== Salmo salar Tropomyosin alpha-1 chain isoform X1 (tpm1) ==

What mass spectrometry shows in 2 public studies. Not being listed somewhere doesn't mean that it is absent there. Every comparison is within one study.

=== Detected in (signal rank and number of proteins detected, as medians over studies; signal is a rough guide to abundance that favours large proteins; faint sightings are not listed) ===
* foodcrust: #50 of 190 (1 study)
* telencephalon: #1200 of 9700 (1 study)
* cerebellum: #1200 of 9300 (1 study)
* medulla oblongata: #1200 of 9100 (1 study)
* optic tectum: #1200 of 9400 (1 study)
* pituitary gland: #3200 of 9400 (1 study)